**Felis catus RPS5 – Ribosomal protein S5**

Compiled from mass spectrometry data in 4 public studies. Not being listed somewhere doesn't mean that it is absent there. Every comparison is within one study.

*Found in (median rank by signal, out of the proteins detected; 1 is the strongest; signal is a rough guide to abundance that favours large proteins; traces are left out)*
- connective tissue: no. 470 of 1800 (1 study)
- skeletal muscle: no. 640 of 2100 (1 study)
- renal medulla: no. 890 of 2400 (1 study)
- renal cortex: no. 950 of 2600 (1 study)
- blood serum: no. 1100 of 1600 (1 study)
- oocytes: no. 1700 of 3200 (1 study)